# Schizosaccharomyces pombe Probable acyl-CoA desaturase (SPCC1281.06c)

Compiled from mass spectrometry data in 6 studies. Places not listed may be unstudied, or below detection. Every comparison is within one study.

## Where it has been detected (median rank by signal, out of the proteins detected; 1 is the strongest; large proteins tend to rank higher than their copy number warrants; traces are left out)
cultured cells | no. 430 of 1800 (4 studies, 190 to 760)

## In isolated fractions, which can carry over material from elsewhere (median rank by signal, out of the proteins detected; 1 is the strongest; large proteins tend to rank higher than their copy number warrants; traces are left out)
cultured cells, culture medium | no. 300 of 2800 (1 study)

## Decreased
Schizosaccharomyces pombe whole-cell lysates; phosphate-free medium for 24 h vs before starvation: 1.4x